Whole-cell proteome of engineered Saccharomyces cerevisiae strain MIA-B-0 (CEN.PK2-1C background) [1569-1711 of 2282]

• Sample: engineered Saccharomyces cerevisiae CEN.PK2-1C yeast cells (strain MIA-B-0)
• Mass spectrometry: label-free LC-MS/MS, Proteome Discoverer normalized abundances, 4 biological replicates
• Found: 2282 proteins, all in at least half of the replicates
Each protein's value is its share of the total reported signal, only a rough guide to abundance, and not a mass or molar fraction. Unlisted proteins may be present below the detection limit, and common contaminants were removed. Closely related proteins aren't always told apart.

Rank	Gene	Accession	Protein	Amount (ppm)
1569	COA1	P40452	Cytochrome c oxidase assembly factor 1	20
1570	CDC36	P06100	General negative regulator of transcription subunit 2	20
1571	BCH1	Q05029	Protein BCH1	20
1572	SFT2	P38166	Protein transport protein SFT2	20
1573	NBR9	Q08954	Endonuclease NBR9	20
1574	SAS10	Q12136	Something about silencing protein 10	20
1575	DCP2	P53550	m7GpppN-mRNA hydrolase	20
1576	CKB1	P43639	Casein kinase II subunit beta	20
1577	YBR137W	P38276	UPF0303 protein YBR137W	20
1578	RPB8	P20436	DNA-directed RNA polymerases I, II, and III subunit RPABC3	20
1579	PHO81	P17442	Phosphate system positive regulatory protein PHO81	20
1580	LEU9	Q12166	2-isopropylmalate synthase 2, mitochondrial	20
1581	AIM18	P38884	Altered inheritance of mitochondria protein 18, mitochondrial	20
1582	MUK1	Q02866	Protein MUK1	20
1583	SLF1	Q12034	Protein SLF1	20
1584	CDC31	P06704	Cell division control protein 31	19
1585	YLR345W	Q06137	Putative 6-phosphofructo-2-kinase/fructose-2,6-bisphosphatase YLR345W	19
1586	GAL11	P19659	Mediator of RNA polymerase II transcription subunit 15	19
1587	YUH1	P35127	Ubiquitin carboxyl-terminal hydrolase YUH1	19
1588	YJL068C	P40363	S-formylglutathione hydrolase	19
1589	RSC4	Q02206	Chromatin structure-remodeling complex subunit RSC4	19
1590	BZZ1	P38822	Protein BZZ1	19
1591	RRP4	P38792	Exosome complex component RRP4	19
1592	FUB1	P25659	Silencing boundary-establishment protein FUB1	19
1593	SNX3	Q08826	Sorting nexin-3	19
1594	MDR1	P53258	GTPase-activating protein GYP2	19
1595	COY1	P34237	Protein CASP	19
1596	SNC1	P31109	Synaptobrevin homolog 1	19
1597	SER2	P42941	Phosphoserine phosphatase	19
1598	IES6	P32617	Chromatin-remodeling complex subunit IES6	19
1599	SWI3	P32591	SWI/SNF complex subunit SWI3	19
1600	SMX2	P40204	Small nuclear ribonucleoprotein G	19
1601	RPL13A	Q12690	Large ribosomal subunit protein eL13A	19
1602	RBA50	Q04418	RNA polymerase II-associated protein RBA50	19
1603	OLE1	P21147	Acyl-CoA desaturase 1	19
1604	MRP13	P12686	Small ribosomal subunit protein mS27	19
1605	RPF2	P36160	Ribosome biogenesis protein RPF2	19
1606	CDC21	P06785	Thymidylate synthase	19
1607	SUR7	P54003	Protein SUR7	19
1608	HMT1	P38074	Protein arginine N-methyltransferase 1	19
1609	UBX5	Q06682	UBX domain-containing protein 5	19
1610	MFT1	P33441	THO complex subunit MFT1	19
1611	ALF1	P53904	Tubulin-specific chaperone B	18
1612	SRP14	P38985	Signal recognition particle subunit SRP14	18
1613	EMG1	Q06287	Ribosomal RNA small subunit methyltransferase NEP1	18
1614	DID4	P36108	DOA4-independent degradation protein 4	18
1615	MTR4	P47047	ATP-dependent RNA helicase DOB1	18
1616	MRPS8	Q03799	Small ribosomal subunit protein uS8m	18
1617	SPC110	P32380	Spindle pole body component 110	18
1618	TSR1	Q07381	Ribosome biogenesis protein TSR1	18
1619	YKL063C	P35725	Uncharacterized protein YKL063C	18
1620	BFR2	Q06631	Protein BFR2	18
1621	UTP21	Q06078	U3 small nucleolar RNA-associated protein 21	18
1622	YCH1	P42937	CDC25-like phosphatase YCH1	18
1623	SCH9	P11792	Serine/threonine-protein kinase SCH9	18
1624	RPS9A	O13516	Small ribosomal subunit protein uS4A	18
1625	SAM50	P53969	Sorting assembly machinery 50 kDa subunit	18
1626	MRPL9	P31334	Large ribosomal subunit protein uL3m	18
1627	VPS13	Q07878	Intermembrane lipid transfer protein VPS13	18
1628	FSH3	Q99369	Family of serine hydrolases 3	18
1629	KTR3	P38130	Probable mannosyltransferase KTR3	18
1630	GCD1	P09032	Translation initiation factor eIF2B subunit gamma	18
1631	NMT1	P14743	Glycylpeptide N-tetradecanoyltransferase	18
1632	SEY1	Q99287	Protein SEY1	18
1633	PBS2	P08018	MAP kinase kinase PBS2	18
1634	SWA2	Q06677	Auxilin-like clathrin uncoating factor SWA2	17
1635	FMN1	Q03778	Riboflavin kinase	17
1636	EMC1	P25574	ER membrane protein complex subunit 1	17
1637	SNA4	Q07549	Protein SNA4	17
1638	YGR210C	P42942	Uncharacterized GTP-binding protein YGR210C	17
1639	TIP41	Q12199	Type 2A phosphatase activator TIP41	17
1640	CAF16	P43569	CCR4-associated factor 16	17
1641	NOT3	P06102	General negative regulator of transcription subunit 3	17
1642	VID30	P53076	GID complex subunit 1	17
1643	VPS45	P38932	Vacuolar protein sorting-associated protein 45	17
1644	REX2	P54964	Oligoribonuclease, mitochondrial	17
1645	RSM25	P40496	Small ribosomal subunit protein mS23	17
1646	TIM54	P47045	Mitochondrial import inner membrane translocase subunit TIM54	17
1647	DBP10	Q12389	ATP-dependent RNA helicase DBP10	17
1648	TYW3	P53177	tRNA wybutosine-synthesizing protein 3	17
1649	MCX1	P38323	ATP-dependent clpX-like chaperone, mitochondrial	17
1650	TRM5	P38793	tRNA (guanine(37)-N(1))-methyltransferase	17
1651	MRPS18	P42847	Small ribosomal subunit protein uS11m	17
1652	PIH1	P38768	Protein interacting with Hsp90 1	17
1653	CAT8	P39113	Regulatory protein CAT8	17
1654	TRM112	P53738	Multifunctional methyltransferase subunit TRM112	17
1655	GLY1	P37303	Low specificity L-threonine aldolase	17
1656	CAB4	P53332	Phosphopantetheine adenylyltransferase	17
1657	UTP13	Q05946	U3 small nucleolar RNA-associated protein 13	17
1658	KRE2	P27809	Glycolipid 2-alpha-mannosyltransferase	17
1659	MRPL49	P40858	Large ribosomal subunit protein bL21m	17
1660	UTP9	P38882	U3 small nucleolar RNA-associated protein 9	16
1661	UBP10	P53874	Ubiquitin carboxyl-terminal hydrolase 10	16
1662	FOL1	P53848	Folic acid synthesis protein FOL1	16
1663	FMC1	P40491	ATP synthase assembly factor FMC1, mitochondrial	16
1664	POX1	P13711	Acyl-coenzyme A oxidase	16
1665	JIP5	Q06214	WD repeat-containing protein JIP5	16
1666	HEM12	P32347	Uroporphyrinogen decarboxylase	16
1667	MCM6	P53091	DNA replication licensing factor MCM6	16
1668	ECM14	P38836	Inactive metallocarboxypeptidase ECM14	16
1669	YPI1	P43587	Type 1 phosphatases regulator YPI1	16
1670	PDS5	Q04264	Sister chromatid cohesion protein PDS5	16
1671	CSE1	P33307	Importin alpha re-exporter	16
1672	BNA2	P47125	Indoleamine 2,3-dioxygenase	16
1673	ARP7	Q12406	Actin-related protein 7	16
1674	YFR016C	P43597	Uncharacterized protein YFR016C	16
1675	SFB3	P38810	SED5-binding protein 3	16
1676	RTS1	P38903	Serine/threonine-protein phosphatase 2A 56 kDa regulatory subunit delta isoform	16
1677	MSP1	P28737	Outer mitochondrial transmembrane helix translocase	16
1678	RAI1	P53063	Decapping nuclease RAI1	16
1679	WHI3	P34761	Protein WHI3	16
1680	PAM18	Q07914	Mitochondrial import inner membrane translocase subunit TIM14	16
1681	RBK1	P25332	Ribokinase	16
1682	SEC1	P30619	Protein transport protein SEC1	16
1683	RSA3	Q05942	Ribosome assembly protein 3	16
1684	RRP43	P25359	Exosome complex component RRP43	16
1685	RQC2	Q12532	Ribosome quality control complex subunit 2	16
1686	IMP3	P32899	U3 small nucleolar ribonucleoprotein protein IMP3	16
1687	MGM1	P32266	Dynamin-like GTPase MGM1, mitochondrial	16
1688	YDR248C	Q03786	Probable gluconokinase	15
1689	YPT31	P38555	GTP-binding protein YPT31/YPT8	15
1690	URE2	P23202	Transcriptional regulator URE2	15
1691	YDL012C	Q12489	Lipid-anchored protein YDL012C	15
1692	EMC2	P47133	ER membrane protein complex subunit 2	15
1693	ECM21	P38167	Protein ECM21	15
1694	AKL1	P38080	Serine/threonine-protein kinase AKL1	15
1695	SEC28	P40509	Coatomer subunit epsilon	15
1696	VAC14	Q06708	Vacuole morphology and inheritance protein 14	15
1697	UBX3	Q12229	UBX domain-containing protein 3	15
1698	CEG1	Q01159	mRNA-capping enzyme subunit alpha	15
1699	TES1	P41903	Peroxisomal acyl-coenzyme A thioester hydrolase 1	15
1700	SEH1	P53011	Nucleoporin SEH1	15
1701	RML2	P32611	Large ribosomal subunit protein uL2m	15
1702	YDL144C	Q07589	Uncharacterized protein YDL144C	15
1703	SWI6	P09959	Regulatory protein SWI6	15
1704	GID8	P40208	GID complex subunit 8	15
1705	LSM1	P47017	LSM1-LSM7 complex subunit LSM1	15
1706	MRPL25	P23369	Large ribosomal subunit protein mL59	15
1707	NOP13	P53883	Nucleolar protein 13	15
1708	OSM1	P21375	Fumarate reductase 2	15
1709	MAP1	Q01662	Methionine aminopeptidase 1	15
1710	YDR061W	Q12298	Uncharacterized ABC transporter ATP-binding protein YDR061W	15
1711	PUS7	Q08647	Multisubstrate pseudouridine synthase 7	15